Title: BT_3937 (TPR domain-containing protein), Bacteroides thetaiotaomicron [Q8A0T4]

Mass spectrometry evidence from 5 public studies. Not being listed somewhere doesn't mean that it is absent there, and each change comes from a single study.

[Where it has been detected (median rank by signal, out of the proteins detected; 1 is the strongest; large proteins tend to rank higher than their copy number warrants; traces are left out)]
cultured cells (Bacteroides thetaiotaomicron with Agathobacter rectalis) | rank 400 of 2000 (1 study)
cultured cells | rank 440 of 1900 (4 studies, 380 to 620)

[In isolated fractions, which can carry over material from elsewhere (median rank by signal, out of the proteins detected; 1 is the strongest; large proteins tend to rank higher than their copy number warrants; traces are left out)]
cultured cells, membranes | rank 920 of 3200 (1 study)

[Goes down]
BT1221 (G6PDH) deletion vs wild type, in whole cells of Bacteroides thetaiotaomicron VPI-5482: 1.5x (n=6)
rokA (glucokinase) deletion vs wild type, in whole cells of Bacteroides thetaiotaomicron VPI-5482: 1.6x (n=5)